Title: Cecal contents of C57BL/6 mice after 24 h oral amoxicillin versus vehicle: polar metabolites

Mice received the beta-lactam antibiotic amoxicillin or vehicle in their drinking water for one day, and the luminal contents of the cecum were profiled by untargeted HILIC mass spectrometry. The cecum is the main site of bacterial fermentation in the mouse gut. Amoxicillin sharply reduces gut bacterial load, so metabolites that bacteria normally consume or produce are expected to shift.

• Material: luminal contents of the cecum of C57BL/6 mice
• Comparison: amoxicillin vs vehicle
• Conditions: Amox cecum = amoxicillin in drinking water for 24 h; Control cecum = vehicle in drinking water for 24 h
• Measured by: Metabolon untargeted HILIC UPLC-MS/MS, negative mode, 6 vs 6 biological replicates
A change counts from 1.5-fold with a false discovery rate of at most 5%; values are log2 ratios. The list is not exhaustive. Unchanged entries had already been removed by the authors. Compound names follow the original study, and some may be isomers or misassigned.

Of 105 compounds tested, 40 were higher and 24 lower in “Amox cecum” than in “Control cecum”.

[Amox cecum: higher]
• Glucaric acid; +8.2, 6/6 agree
• Ascorbic acid 3-sulfate (tentative); +8.0, 6/6 agree
• Pentonic acid (tentative); +7.1, 6/6 agree
• Caffeic acid sulfate; +6.9, 5/6 agree
• Allantoin; +6.6, 6/6 agree
• Galactaric acid; +6.2, 6/6 agree
• Gulonic acid (tentative); +5.5, 6/6 agree
• Isocitric lactone; +5.5, 6/6 agree
• Galactosylglycerol; +5.3, 5/6 agree
• Galactonic acid; +5.0, 5/6 agree
• Ascorbic acid 2-sulfate; +4.8, 6/6 agree
• Stachyose; +4.8, 5/6 agree
• Mannonic acid (tentative); +4.4, 5/6 agree
• Ribonic acid; +4.3, 6/6 agree
• Mannitol or Sorbitol; +4.2, 6/6 agree
• Fucose; +4.2, 6/6 agree
• Arabitol or Xylitol; +4.1, 5/6 agree
• Arabonic acid or Xylonic acid; +4.0, 6/6 agree
• Lyxonic acid; +4.0, 6/6 agree
• 2-O-Methylascorbic acid; +3.5, 5/6 agree
• Allantoic acid; +3.4, 5/6 agree
• chiro-Inositol; +3.4, 5/6 agree
• Orotidine; +3.2, 5/6 agree
• Malonic acid; +3.1, 5/6 agree
• Ribitol; +3.0, 5/6 agree
• Pantoic acid; +2.9, 5/6 agree
• N-Glycolylneuraminic acid; +2.8, 6/6 agree
• Threonic acid; +2.7, 6/6 agree
• 2,3-Dihydroxy-2-methylbutyric acid; +2.5, 5/6 agree
• Arabinose; +2.5, 5/6 agree
• gamma-Glutamylvaline; +2.3, 6/6 agree
• Quinic acid; +2.3, 5/6 agree
• Glucuronic acid; +2.1, 5/6 agree
• Maleic acid; +2.0, 6/6 agree
• Citraconic acid or Glutaconic acid; +2.0, 6/6 agree
• Gluconic acid; +2.0, 5/6 agree
• myo-Inositol; +1.9, 5/6 agree
• N-Acetylalanine; +1.7, 6/6 agree
• Sucrose; +1.6, 5/6 agree
• Erythronic acid (tentative); +1.4, 5/6 agree

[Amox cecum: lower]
• N-Carbamoylaspartic acid; -4.0, 6/6 agree
• Glutaric acid; -3.6, 5/6 agree
• Phenylpyruvic acid; -3.6, 6/6 agree
• 2,6-Dihydroxybenzoic acid; -3.5, 6/6 agree
• Hypoxanthine; -3.0, 6/6 agree
• Xylose; -3.0, 5/6 agree
• Sedoheptulose; -2.8, 6/6 agree
• 2-Hydroxyarachidic acid (tentative); -2.8, 6/6 agree
• 3-Hydroxybutyric acid; -2.7, 6/6 agree
• Methylsuccinic acid; -2.5, 6/6 agree
• N-Acetylglucosamine 1-phosphate; -2.5, 6/6 agree
• 2-Oxoglutaric acid; -2.2, 6/6 agree
• 2-Hydroxybehenic acid; -2.0, 6/6 agree
• 3-Sulfoalanine; -1.8, 6/6 agree
• Mannose; -1.7, 6/6 agree
• Fumaric acid; -1.6, 6/6 agree
• 2-Hydroxy-4-(methylthio)butanoic acid; -1.5, 5/6 agree
• 3-Hydroxyadipic acid; -1.4, 5/6 agree
• 2-Hydroxynervonic acid (tentative); -1.3, 6/6 agree
• N-Formylanthranilic acid; -1.3, 6/6 agree
• Salicylic acid; -1.1, 5/6 agree
• 3,4-Dihydroxybutyric acid; -1.0, 6/6 agree
• 3-Hydroxyisovaleric acid; -1.0, 5/6 agree
• Glucose; -0.9, 6/6 agree

Plant-derived sugars such as stachyose and sucrose rise after treatment, together with many sugar acids and sugar alcohols (glucarate, galactonate, arabitol or xylitol, ribitol). Unfermented dietary carbohydrate reaching the cecum would explain this pattern. Xylose, hypoxanthine, N-carbamoylaspartate and the organic acids fumarate and 2-oxoglutarate fall.